# Glycine max Cytochrome b5 heme-binding domain-containing protein (GLYMA_06G133300) [K7KUV3]

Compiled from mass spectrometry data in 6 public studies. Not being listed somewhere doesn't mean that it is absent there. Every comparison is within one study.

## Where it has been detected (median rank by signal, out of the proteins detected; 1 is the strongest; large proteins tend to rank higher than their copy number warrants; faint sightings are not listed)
• radicle [#700 of 3100 (1 study)]
• tempeh (microbial community with Glycine max) [#460 of 1100 (1 study)]
• seed [#860 of 3500 (1 study)]
• leaf [#2000 of 7200 (1 study)]
• root [#1900 of 5500 (1 study)]
• alternative protein food [#1700 of 4300 (1 study)]